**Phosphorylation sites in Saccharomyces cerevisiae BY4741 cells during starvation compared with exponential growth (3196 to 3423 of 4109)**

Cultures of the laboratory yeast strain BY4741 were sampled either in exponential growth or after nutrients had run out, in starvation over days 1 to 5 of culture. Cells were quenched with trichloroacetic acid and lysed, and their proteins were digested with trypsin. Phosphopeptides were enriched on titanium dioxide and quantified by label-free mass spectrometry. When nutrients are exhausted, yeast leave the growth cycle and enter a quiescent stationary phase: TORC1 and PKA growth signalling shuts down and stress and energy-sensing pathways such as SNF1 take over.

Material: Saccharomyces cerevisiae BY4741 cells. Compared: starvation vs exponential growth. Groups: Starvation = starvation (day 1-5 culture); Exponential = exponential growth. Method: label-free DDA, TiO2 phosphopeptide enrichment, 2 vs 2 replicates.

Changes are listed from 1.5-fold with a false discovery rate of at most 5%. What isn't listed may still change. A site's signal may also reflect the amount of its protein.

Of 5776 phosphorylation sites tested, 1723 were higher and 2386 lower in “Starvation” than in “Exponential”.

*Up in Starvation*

| gene name | residue | accession | protein name | factor | replicates agreeing |
| --- | --- | --- | --- | --- | --- |
| PYC2 | S513 | P32327 | Pyruvate carboxylase 2 | 2.5× | 2/2 |
| POL32 | S230 | P47110 | DNA polymerase delta subunit 3 | 2.5× | 2/2 |
| MGA2 | S467 | P40578 | Protein MGA2 | 2.5× | 2/2 |
| TDH3 | S190 | P00359 | Glyceraldehyde-3-phosphate dehydrogenase 3 | 2.4× | 2/2 |
| PFK2 | S171 | P16862 | ATP-dependent 6-phosphofructokinase subunit beta | 2.4× | 2/2 |
| CET1 | S15 | O13297 | mRNA-capping enzyme subunit beta | 2.4× | 2/2 |
| OSH3 | S196 | P38713 | Oxysterol-binding protein homolog 3 | 2.4× | 2/2 |
| CUE5 | S61 | Q08412 | Ubiquitin-binding protein CUE5 | 2.4× | 2/2 |
| SEG1 | S818 | Q04279 | Eisosome protein SEG1 | 2.4× | 2/2 |
| RPH1 | S588 | P39956 | DNA damage-responsive transcriptional repressor RPH1 | 2.4× | 2/2 |
| EDE1 | S1093 | P34216 | EH domain-containing and endocytosis protein 1 | 2.4× | 2/2 |
| SEC9 | S190 | P40357 | Protein transport protein SEC9 | 2.4× | 2/2 |
| STU2 | S813 | P46675 | Protein STU2 | 2.4× | 2/2 |
| PBP1 | S479 | P53297 | PAB1-binding protein 1 | 2.4× | 2/2 |
| ASG1 | S713 | P40467 | Activator of stress genes 1 | 2.4× | 2/2 |
| ATG29 | S188 | Q12092 | Autophagy-related protein 29 | 2.4× | 2/2 |
| MSC3 | S80 | Q05812 | Meiotic sister-chromatid recombination protein 3 | 2.4× | 2/2 |
| EBP2 | S110 | P36049 | rRNA-processing protein EBP2 | 2.4× | 2/2 |
| DPH5 | S298 | P32469 | Diphthine methyl ester synthase | 2.4× | 2/2 |
| SIP1 | S181 | P32578 | SNF1 protein kinase subunit beta-1 | 2.4× | 2/2 |
| RTG3 | S256 | P38165 | Retrograde regulation protein 3 | 2.4× | 2/2 |
| SGM1 | S27 | P47166 | Protein SGM1 | 2.4× | 2/2 |
| KIN1 | S764 | P13185 | Serine/threonine protein kinase KIN1 | 2.4× | 2/2 |
| MID2 | S318 | P36027 | Cell wall integrity sensor MID2 | 2.4× | 2/2 |
| YVC1 | T636 | Q12324 | Calcium channel YVC1 | 2.4× | 2/2 |
| MHP1 | S81 and/or S85 | P43638 | MAP-homologous protein 1 | 2.4× | 2/2 |
| CST6 | S61 | P40535 | ATF/CREB activator 2 | 2.4× | 2/2 |
| MIG1 | T371 | P27705 | Regulatory protein MIG1 | 2.4× | 2/2 |
| AIM3 | S476 | P38266 | Altered inheritance of mitochondria protein 3 | 2.4× | 2/2 |
| HOS3 | S629 | Q02959 | Histone deacetylase HOS3 | 2.4× | 2/2 |
| CRN1 | S456 | Q06440 | Coronin-like protein | 2.4× | 2/2 |
| UBX5 | S139 | Q06682 | UBX domain-containing protein 5 | 2.4× | 2/2 |
| TY1B-PR3 | S371 | P0C2J1 | Transposon Ty1-PR3 Gag-Pol polyprotein | 2.4× | 2/2 |
| AGE2 | S197 | P40529 | ADP-ribosylation factor GTPase-activating protein effector protein 2 | 2.4× | 2/2 |
| POG1 | T344 | P40473 | Transcriptional activator POG1 | 2.4× | 2/2 |
| CDC25 | T635 | P04821 | Cell division control protein 25 | 2.4× | 2/2 |
| PMA1 | S899 | P05030 | Plasma membrane ATPase 1 | 2.4× | 2/2 |
| ROD1 | S722 | Q02805 | Protein ROD1 | 2.4× | 2/2 |
| CHS5 | S590 | Q12114 | Chitin biosynthesis protein CHS5 | 2.4× | 2/2 |
| SOD1 | S99 | P00445 | Superoxide dismutase [Cu-Zn] | 2.4× | 2/2 |
| YCK1 | S522 | P23291 | Casein kinase I homolog 1 | 2.4× | 2/2 |
| PIN4 | S190 | P34217 | RNA-binding protein PIN4 | 2.4× | 2/2 |
| ENT2 | S187 | Q05785 | Epsin-2 | 2.4× | 2/2 |
| NUT1 | S1014 | P53114 | Mediator of RNA polymerase II transcription subunit 5 | 2.4× | 2/2 |
| RHO5 | S66 | P53879 | GTP-binding protein RHO5 | 2.4× | 2/2 |
| SEC7 | S780 | P11075 | ADP-ribosylation factor guanine nucleotide-exchange factor SEC7 | 2.3× | 2/2 |
| BIM1 | S172 | P40013 | Protein BIM1 | 2.3× | 2/2 |
| TOM1 | S2185 | Q03280 | E3 ubiquitin-protein ligase TOM1 | 2.3× | 2/2 |
| RTC1 | S950 | Q08281 | Restriction of telomere capping protein 1 | 2.3× | 2/2 |
| CCR4 | S309 | P31384 | CCR4-Not complex 3'-5'-exoribonuclease subunit Ccr4 | 2.3× | 2/2 |
| CRP1 | S271 | P38845 | Cruciform DNA-recognizing protein 1 | 2.3× | 2/2 |
| YJL016W | S360 | P47072 | Uncharacterized protein YJL016W | 2.3× | 2/2 |
| IVY1 | S55 | Q04934 | Protein IVY1 | 2.3× | 2/2 |
| PCL6 | S312 | P40038 | PHO85 cyclin-6 | 2.3× | 2/2 |
| PFK1 | S185 | P16861 | ATP-dependent 6-phosphofructokinase subunit alpha | 2.3× | 2/2 |
| UBP1 | S654 | P25037 | Ubiquitin carboxyl-terminal hydrolase 1 | 2.3× | 2/2 |
| GLO3 | S398 | P38682 | ADP-ribosylation factor GTPase-activating protein GLO3 | 2.3× | 2/2 |
| LEC1 | S451 | Q06839 | PX domain-containing protein LEC1 | 2.3× | 2/2 |
| SOK1 | S191 | P40317 | Protein SOK1 | 2.3× | 2/2 |
| CMR1 | S99 | Q12510 | DNA damage-binding protein CMR1 | 2.3× | 2/2 |
| RAS2 | S224 | P01120 | Ras-like protein 2 | 2.3× | 2/2 |
| SEG1 | S118 | Q04279 | Eisosome protein SEG1 | 2.3× | 2/2 |
| TY1B-PR3 | S255 | P0C2J1 | Transposon Ty1-PR3 Gag-Pol polyprotein | 2.3× | 2/2 |
| ESC1 | S1450 and/or S1454 | Q03661 | Silent chromatin protein ESC1 | 2.3× | 2/2 |
| MAM3 | S443 | Q12296 | Protein MAM3 | 2.3× | 2/2 |
| YSP2 | S1032 | Q06681 | Membrane-anchored lipid-binding protein YSP2 | 2.3× | 2/2 |
| CHS5 | T334 | Q12114 | Chitin biosynthesis protein CHS5 | 2.3× | 2/2 |
| SUI3 | S40 | P09064 | Eukaryotic translation initiation factor 2 subunit beta | 2.3× | 2/2 |
| SEC9 | S213 | P40357 | Protein transport protein SEC9 | 2.3× | 2/2 |
| PCL6 | S281 | P40038 | PHO85 cyclin-6 | 2.3× | 2/2 |
| MAM3 | S435 | Q12296 | Protein MAM3 | 2.3× | 2/2 |
| NUP145 | S689 | P49687 | Nucleoporin NUP145 | 2.3× | 2/2 |
| HPC2 | S332 | Q01448 | Histone promoter control protein 2 | 2.3× | 2/2 |
| RIM15 | S1542 | P43565 | Serine/threonine-protein kinase RIM15 | 2.3× | 2/2 |
| GLN3 | T473 | P18494 | Nitrogen regulatory protein GLN3 | 2.3× | 2/2 |
| LCD1 | S182 | Q04377 | DNA damage checkpoint protein LCD1 | 2.3× | 2/2 |
| PGK1 | T392 | P00560 | Phosphoglycerate kinase | 2.3× | 2/2 |
| CIP1 | S287 | Q02606 | Cyclin-dependent kinase inhibitor CIP1 | 2.3× | 2/2 |
| GCS1 | S322 | P35197 | ADP-ribosylation factor GTPase-activating protein GCS1 | 2.3× | 2/2 |
| TDA3 | S204 | P38758 | Putative oxidoreductase TDA3 | 2.2× | 2/2 |
| YGR054W | S560 | P53235 | Eukaryotic translation initiation factor 2A | 2.2× | 2/2 |
| CYR1 | T617 | P08678 | Adenylate cyclase | 2.2× | 2/2 |
| IVY1 | S59 | Q04934 | Protein IVY1 | 2.2× | 2/2 |
| SHS1 | T539 | Q07657 | Seventh homolog of septin 1 | 2.2× | 2/2 |
| DNF2 | S69 | Q12675 | Phospholipid-transporting ATPase DNF2 | 2.2× | 2/2 |
| CKB1 | S111 | P43639 | Casein kinase II subunit beta | 2.2× | 2/2 |
| HSC82 | S330 | P15108 | ATP-dependent molecular chaperone HSC82 | 2.2× | 2/2 |
| TY1B-PR3 | S956 | P0C2J1 | Transposon Ty1-PR3 Gag-Pol polyprotein | 2.2× | 2/2 |
| YPL247C | S78 | Q12523 | WD repeat-containing protein YPL247C | 2.2× | 2/2 |
| PDR16 | T350 | P53860 | Phosphatidylinositol transfer protein PDR16 | 2.2× | 2/2 |
| SIW14 | S94 | P53965 | Inositol diphosphatase SIW14 | 2.2× | 2/2 |
| MCM4 | S52 | P30665 | DNA replication licensing factor MCM4 | 2.2× | 2/2 |
| STI1 | S227 | P15705 | Heat shock protein STI1 | 2.2× | 2/2 |
| MAM3 | S527 | Q12296 | Protein MAM3 | 2.2× | 2/2 |
| RAD1 | S1071 | P06777 | DNA repair protein RAD1 | 2.2× | 2/2 |
| FUN30 | T131 | P31380 | ATP-dependent helicase FUN30 | 2.2× | 2/2 |
| ZRG8 | S275 | P40021 | Zinc-regulated protein 8 | 2.2× | 2/2 |
| SYH1 | S638 | Q02875 | SMY2 homolog 2 | 2.2× | 2/2 |
| GET2 | T56 | P40056 | Golgi to ER traffic protein 2 | 2.2× | 2/2 |
| STB1 | T419 | P42845 | Protein STB1 | 2.2× | 2/2 |
| SNF7 | S213 | P39929 | Vacuolar-sorting protein SNF7 | 2.2× | 2/2 |
| ATG31 | S135 | Q12421 | Autophagy-related protein 31 | 2.2× | 2/2 |
| YFR016C | S101 | P43597 | Uncharacterized protein YFR016C | 2.2× | 2/2 |
| CHS1 | S29 | P08004 | Chitin synthase 1 | 2.2× | 2/2 |
| TOP2 | T1314 | P06786 | DNA topoisomerase 2 | 2.2× | 2/2 |
| SCD5 | T450 | P34758 | Protein SCD5 | 2.2× | 2/2 |
| YPT52 | S142 | P36018 | GTP-binding protein YPT52 | 2.2× | 2/2 |
| SFL1 | S599 | P20134 | Flocculation suppression protein | 2.2× | 2/2 |
| SFL1 | S579 | P20134 | Flocculation suppression protein | 2.2× | 2/2 |
| POG1 | S314 | P40473 | Transcriptional activator POG1 | 2.2× | 2/2 |
| ENT2 | S173 | Q05785 | Epsin-2 | 2.2× | 2/2 |
| CAF120 | T577 | P53836 | CCR4-NOT transcriptional complex subunit CAF120 | 2.2× | 2/2 |
| SIR3 | S323 | P06701 | Regulatory protein SIR3 | 2.2× | 2/2 |
| YBR085C-A | S18 | O43137 | Uncharacterized protein YBR085C-A | 2.2× | 2/2 |

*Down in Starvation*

| gene name | residue | accession | protein | factor | replicates agreeing |
| --- | --- | --- | --- | --- | --- |
| MSC3 | S60 | Q05812 | Meiotic sister-chromatid recombination protein 3 | 2.6× | 2/2 |
| HAS1 | S14 | Q03532 | ATP-dependent RNA helicase HAS1 | 2.6× | 2/2 |
| PFK2 | T184 | P16862 | ATP-dependent 6-phosphofructokinase subunit beta | 2.6× | 2/2 |
| AIM21 | S667 | P40563 | Altered inheritance of mitochondria protein 21 | 2.6× | 2/2 |
| OSH2 | S848 | Q12451 | Oxysterol-binding protein homolog 2 | 2.6× | 2/2 |
| NMD5 | S977 | P46970 | Nonsense-mediated mRNA decay protein 5 | 2.6× | 2/2 |
| BDF1 | S615 | P35817 | Bromodomain-containing factor 1 | 2.6× | 2/2 |
| SNF2 | S358 | P22082 | Transcription regulatory protein SNF2 | 2.6× | 2/2 |
| RRP5 | S187 | Q05022 | rRNA biogenesis protein RRP5 | 2.6× | 2/2 |
| YGR237C | S642 | P50089 | Uncharacterized protein YGR237C | 2.6× | 2/2 |
| ASH1 | T87 and/or S91 | P34233 | Transcriptional regulatory protein ASH1 | 2.6× | 2/2 |
| UPC2 | S585 | Q12151 | Sterol uptake control protein 2 | 2.6× | 2/2 |
| SRC1 | S326 | Q03707 | Inner nuclear membrane protein SRC1 | 2.6× | 2/2 |
| VPS5 | S142 | Q92331 | Vacuolar protein sorting-associated protein 5 | 2.6× | 2/2 |
| FYV8 | S56 | P46949 | Protein FYV8 | 2.6× | 2/2 |
| RPL16B | S185 | P26785 | Large ribosomal subunit protein uL13B | 2.6× | 2/2 |
| SSD1 | S578 | P24276 | Protein SSD1 | 2.5× | 2/2 |
| ECM16 | S182 | Q04217 | Probable ATP-dependent RNA helicase DHR1 | 2.5× | 2/2 |
| ENP2 | S671 | P48234 | Ribosome biogenesis protein ENP2 | 2.5× | 2/2 |
| UBR1 | S1944 | P19812 | E3 ubiquitin-protein ligase UBR1 | 2.5× | 2/2 |
| BUL1 | S56 | P48524 | Ubiquitin ligase-binding protein BUL1 | 2.5× | 2/2 |
| TYS1 | T359 | P36421 | Tyrosine--tRNA ligase, cytoplasmic | 2.5× | 2/2 |
| MSN2 | S633 | P33748 | Zinc finger protein MSN2 | 2.5× | 2/2 |
| RCK2 | S520 | P38623 | Serine/threonine-protein kinase RCK2 | 2.5× | 2/2 |
| DNF1 | T1551 | P32660 | Phospholipid-transporting ATPase DNF1 | 2.5× | 2/2 |
| MSC3 | S648 | Q05812 | Meiotic sister-chromatid recombination protein 3 | 2.5× | 2/2 |
| SIP1 | S299 | P32578 | SNF1 protein kinase subunit beta-1 | 2.5× | 2/2 |
| RPL3 | S297 | P14126 | Large ribosomal subunit protein uL3 | 2.5× | 2/2 |
| JSN1 | S951 | P47135 | Protein JSN1 | 2.5× | 2/2 |
| ASC1 | T168 | P38011 | Small ribosomal subunit protein RACK1 | 2.5× | 2/2 |
| CDC3 | S9 | P32457 | Cell division control protein 3 | 2.5× | 2/2 |
| YMR124W | S139 | P39523 | Uncharacterized protein YMR124W | 2.5× | 2/2 |
| BEM1 | S67 | P29366 | Bud emergence protein 1 | 2.5× | 2/2 |
| SHS1 | S374 | Q07657 | Seventh homolog of septin 1 | 2.5× | 2/2 |
| NAP1 | T24 | P25293 | Nucleosome assembly protein | 2.5× | 2/2 |
| YEL1 | S417 | P34225 | Guanine-nucleotide exchange factor YEL1 | 2.5× | 2/2 |
| SEG1 | S100 | Q04279 | Eisosome protein SEG1 | 2.5× | 2/2 |
| MON2 | S564 | P48563 | Protein MON2 | 2.5× | 2/2 |
| YLR257W | S200 | Q06146 | Uncharacterized protein YLR257W | 2.5× | 2/2 |
| IES4 | S25 | Q08561 | Ino eighty subunit 4 | 2.5× | 2/2 |
| ADK1 | S140 | P07170 | Adenylate kinase | 2.5× | 2/2 |
| LEO1 | S132 | P38439 | RNA polymerase-associated protein LEO1 | 2.5× | 2/2 |
| IST2 | S714 | P38250 | Increased sodium tolerance protein 2 | 2.5× | 2/2 |
| RPS7B | T119 | P48164 | Small ribosomal subunit protein eS7B | 2.5× | 2/2 |
| RPS3 | S221 | P05750 | Small ribosomal subunit protein uS3 | 2.5× | 2/2 |
| UTP22 | S58 | P53254 | U3 small nucleolar RNA-associated protein 22 | 2.5× | 2/2 |
| SUI2 | S292 | P20459 | Eukaryotic translation initiation factor 2 subunit alpha | 2.5× | 2/2 |
| MSN2 | S451 | P33748 | Zinc finger protein MSN2 | 2.5× | 2/2 |
| RPS7A | S187 | P26786 | Small ribosomal subunit protein eS7A | 2.5× | 2/2 |
| LTE1 | S276 | P07866 | Guanine nucleotide exchange factor LTE1 | 2.5× | 2/2 |
| HAP2 | S33 | P06774 | Transcriptional activator HAP2 | 2.5× | 2/2 |
| YPK1 | T57 | P12688 | Serine/threonine-protein kinase YPK1 | 2.5× | 2/2 |
| SEG1 | S352 | Q04279 | Eisosome protein SEG1 | 2.5× | 2/2 |
| NVJ2 | S622 | Q06833 | Nucleus-vacuole junction protein 2 | 2.5× | 2/2 |
| IMH1 | S827 | Q06704 | Golgin IMH1 | 2.4× | 2/2 |
| YCK3 | S404 | P39962 | Casein kinase I homolog 3 | 2.4× | 2/2 |
| SKG3 | S633 | Q06315 | Protein SKG3 | 2.4× | 2/2 |
| TRM2 | S93 | P33753 | tRNA (uracil(54)-C(5))-methyltransferase | 2.4× | 2/2 |
| PAM1 | S679 | P37304 | Protein PAM1 | 2.4× | 2/2 |
| SEG1 | S319 | Q04279 | Eisosome protein SEG1 | 2.4× | 2/2 |
| ATG19 | S136 | P35193 | Autophagy-related protein 19 | 2.4× | 2/2 |
| ENP2 | S555 | P48234 | Ribosome biogenesis protein ENP2 | 2.4× | 2/2 |
| FLC1 | S610 | Q08967 | Flavin carrier protein 1 | 2.4× | 2/2 |
| SWI6 | T179 | P09959 | Regulatory protein SWI6 | 2.4× | 2/2 |
| NET1 | S1055 | P47035 | Nucleolar protein NET1 | 2.4× | 2/2 |
| NBA1 | T373 | Q08229 | Protein NBA1 | 2.4× | 2/2 |
| BRE2 | S227 | P43132 | COMPASS component BRE2 | 2.4× | 2/2 |
| MNR2 | S576 | P35724 | Manganese resistance protein MNR2 | 2.4× | 2/2 |
| MDR1 | S871 | P53258 | GTPase-activating protein GYP2 | 2.4× | 2/2 |
| TFG1 | S515 | P41895 | Transcription initiation factor IIF subunit alpha | 2.4× | 2/2 |
| NOT3 | S307 | P06102 | General negative regulator of transcription subunit 3 | 2.4× | 2/2 |
| URA2 | S1857 | P07259 | Multifunctional protein URA2 | 2.4× | 2/2 |
| PUF2 | S119 | Q12221 | mRNA-binding protein PUF2 | 2.4× | 2/2 |
| VTC5 | S241 | P38966 | Vacuole transporter chaperone complex subunit 5 | 2.4× | 2/2 |
| AVT4 | S101 | P50944 | Vacuolar amino acid transporter 4 | 2.4× | 2/2 |
| CDC3 | T44 | P32457 | Cell division control protein 3 | 2.4× | 2/2 |
| CAN1 | S38 | P04817 | Arginine permease CAN1 | 2.4× | 2/2 |
| EFB1 | S86 | P32471 | Elongation factor 1-beta | 2.4× | 2/2 |
| TY1B-NL1 | S960 | Q12112 | Transposon Ty1-NL1 Gag-Pol polyprotein | 2.4× | 2/2 |
| RPC53 | S137 | P25441 | DNA-directed RNA polymerase III subunit RPC4 | 2.4× | 2/2 |
| KEX1 | S673 | P09620 | Pheromone-processing carboxypeptidase KEX1 | 2.4× | 2/2 |
| SUR7 | S301 | P54003 | Protein SUR7 | 2.4× | 2/2 |
| NOP8 | S268 | Q08287 | 60S ribosome subunit biogenesis protein NOP8 | 2.4× | 2/2 |
| AME1 | S101 | P38313 | Inner kinetochore subunit AME1 | 2.4× | 2/2 |
| POL1 | T309 and/or T313 | P13382 | DNA polymerase alpha catalytic subunit A | 2.4× | 2/2 |
| KSP1 | S624 | P38691 | Serine/threonine-protein kinase KSP1 | 2.4× | 2/2 |
| BDP1 | S49 | P46678 | Transcription factor TFIIIB component B'' | 2.4× | 2/2 |
| ROX3 | T204 | P25046 | Mediator of RNA polymerase II transcription subunit 19 | 2.3× | 2/2 |
| CCH1 | S148 | P50077 | Calcium-channel protein CCH1 | 2.3× | 2/2 |
| LAS1 | S444 | P36146 | Protein LAS1 | 2.3× | 2/2 |
| TRM10 | S283 | Q12400 | tRNA (guanine(9)-N1)-methyltransferase | 2.3× | 2/2 |
| MTC5 | S928 | Q03897 | Maintenance of telomere capping protein 5 | 2.3× | 2/2 |
| REG1 | S576 | Q00816 | Resistance to glucose repression protein 1 | 2.3× | 2/2 |
| FRA1 | S89 | Q07825 | Putative Xaa-Pro aminopeptidase FRA1 | 2.3× | 2/2 |
| ASG1 | S166 | P40467 | Activator of stress genes 1 | 2.3× | 2/2 |
| HAL5 | S19 | P38970 | Serine/threonine-protein kinase HAL5 | 2.3× | 2/2 |
| NUD1 | S352 | P32336 | Protein NUD1 | 2.3× | 2/2 |
| NAB3 | T86 | P38996 | Nuclear polyadenylated RNA-binding protein 3 | 2.3× | 2/2 |
| ASC1 | S166 | P38011 | Small ribosomal subunit protein RACK1 | 2.3× | 2/2 |
| SDS3 | S166 | P40505 | Transcriptional regulatory protein SDS3 | 2.3× | 2/2 |
| PEA2 | S230 | P40091 | Protein PEA2 | 2.3× | 2/2 |
| SSD1 | S267 | P24276 | Protein SSD1 | 2.3× | 2/2 |
| GPD1 | S24 | Q00055 | Glycerol-3-phosphate dehydrogenase [NAD(+)] 1 | 2.3× | 2/2 |
| FPK1 | S200 | P53739 | Flippase kinase 1 | 2.3× | 2/2 |
| BDF1 | S429 | P35817 | Bromodomain-containing factor 1 | 2.3× | 2/2 |
| YPL150W | S530 | Q12152 | Putative serine/threonine-protein kinase YPL150W | 2.3× | 2/2 |
| SSK2 | S54 and/or S57 | P53599 | MAP kinase kinase kinase SSK2 | 2.3× | 2/2 |
| VPS41 | S26 | P38959 | Vacuolar protein sorting-associated protein 41 | 2.3× | 2/2 |
| SYH1 | S394 | Q02875 | SMY2 homolog 2 | 2.3× | 2/2 |
| RTT106 | S411 | P40161 | Histone chaperone RTT106 | 2.3× | 2/2 |
| VTC3 | S621 | Q02725 | Vacuolar transporter chaperone 3 complex subunit 3 | 2.3× | 2/2 |
| PMT2 | S32 | P31382 | Dolichyl-phosphate-mannose--protein mannosyltransferase 2 | 2.3× | 2/2 |
| NET1 | S497 | P47035 | Nucleolar protein NET1 | 2.3× | 2/2 |
| IES2 | T264 | P40154 | Ino eighty subunit 2 | 2.3× | 2/2 |